== Anthranilate dioxygenase large subunit (antA) in Pseudomonas aeruginosa ==

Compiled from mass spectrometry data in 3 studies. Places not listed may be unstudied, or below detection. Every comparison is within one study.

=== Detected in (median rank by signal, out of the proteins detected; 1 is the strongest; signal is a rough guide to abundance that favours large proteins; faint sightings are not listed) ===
• pellicle biofilm — rank 410 of 1800 (1 study)
• cultured cells — rank 1800 of 4000 (2 studies, 1400 to 2300)

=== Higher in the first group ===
• 10 µM D3 vs DMSO [Pseudomonas aeruginosa PAO1 cells]: 5.7-fold (n=4)